# Beta-conglycinin alpha' subunit (CG-1), Glycine max

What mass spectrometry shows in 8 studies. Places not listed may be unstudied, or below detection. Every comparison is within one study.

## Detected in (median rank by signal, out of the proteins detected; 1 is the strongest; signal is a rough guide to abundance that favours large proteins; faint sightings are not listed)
* alternative protein food	no. 8 of 4300 (1 study)
* seed	no. 6 of 1800 (2 studies, 4 to 8)
* tempeh (microbial community with Glycine max)	no. 7 of 1100 (1 study)
* miso (microbial community with Glycine max)	no. 8 of 1200 (1 study)
* radicle	no. 15 of 3100 (1 study)
* soy milk	no. 6 of 160 (1 study)
* root	no. 3200 of 5500 (1 study)

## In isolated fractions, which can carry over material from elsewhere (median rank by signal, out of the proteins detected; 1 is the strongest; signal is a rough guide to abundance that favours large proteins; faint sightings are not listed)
* seed, protein isolate	no. 2 of 220 (1 study)

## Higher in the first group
* flooding (2 days) vs non-flooded, in wild type — roots including hypocotyl of 4-day-old soybean seedlings, cultivar Enrei — 8× (n=3)